Arabidopsis thaliana ABCG11 ABC transporter G family member 11 [Q8RXN0]

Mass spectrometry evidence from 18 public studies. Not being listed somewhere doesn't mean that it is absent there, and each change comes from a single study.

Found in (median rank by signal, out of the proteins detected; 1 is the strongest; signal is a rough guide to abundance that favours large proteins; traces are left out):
• leaf epidermis [no. 1400 of 3700 (1 study)]
• leaf epidermis (Arabidopsis thaliana with Fusarium graminearum) [no. 1400 of 3600 (1 study)]
• seedling [no. 2500 of 5200 (4 studies, 1800 to 3700)]
• leaf [no. 2300 of 4300 (1 study)]
• shoot [no. 3000 of 6000 (3 studies, 2100 to 3400)]
• whole plant [no. 4600 of 7400 (2 studies, 3100 to 6000)]
• seed [no. 5100 of 7800 (1 study)]

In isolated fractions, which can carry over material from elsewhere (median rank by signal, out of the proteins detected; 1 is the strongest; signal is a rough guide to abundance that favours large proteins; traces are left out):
• inflorescence, nuclei-enriched extract [no. 550 of 3200 (1 study)]

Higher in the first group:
• imbibed (48 h) vs after-ripened seeds, monosomal fraction, in seeds of Arabidopsis thaliana accession Col-0: 2.9× (n=3)
• nitrogen starvation vs control with nitrogen, in atg7 knockout, in Arabidopsis thaliana plants: 2.8× (n=4)
• nitrogen starvation vs control with nitrogen, in atg8 nine-gene mutant, in Arabidopsis thaliana plants: 4.2× (n=4)

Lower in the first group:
• imbibed (48 h) vs after-ripened seeds, monosomal fraction, in seeds of Arabidopsis thaliana accession Cvi-0: 2.7× (n=3)
• Cvi-0 vs Col-0, imbibed seeds, monosomal fraction, in seeds of Arabidopsis thaliana accession Cvi-0 vs seeds of Arabidopsis thaliana accession Col-0: 3.7× (n=3)
• var1-1 mutant vs wild type, under cold stress at 12 °C, in whole Arabidopsis thaliana plants: 2.5× (n=3)
• carbon starvation vs control with carbon, in atg5 knockout, in Arabidopsis thaliana plants: quantified only in atg5 control (n=4)

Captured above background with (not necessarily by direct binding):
• FER-GFP pull-down vs Lti6b-GFP pull-down, both infected with powdery mildew, in anti-GFP pull-downs from rosettes of 5-week-old Arabidopsis thaliana Col-0 plants: 2.4× (n=4)
• FER-GFP pull-down vs Lti6b-GFP pull-down, both Silwet mock treated, in anti-GFP pull-downs from rosettes of 5-week-old Arabidopsis thaliana Col-0 plants: 3.3× (n=4)
• SWP73B-YFP pull-down vs YFP-only control, in anti-GFP pull-downs from three-week-old Arabidopsis thaliana plants: 2.3× (n=6)
• TurboID-YFP-LTI6b pull-down vs untagged rhm1-1 background, in streptavidin pull-downs from biotin-treated rhm1-1 mutant seedlings expressing TurboID-YFP-LTI6b vs streptavidin pull-downs from biotin-treated rhm1-1 mutant seedlings without TurboID construct: 7.8× (n=3)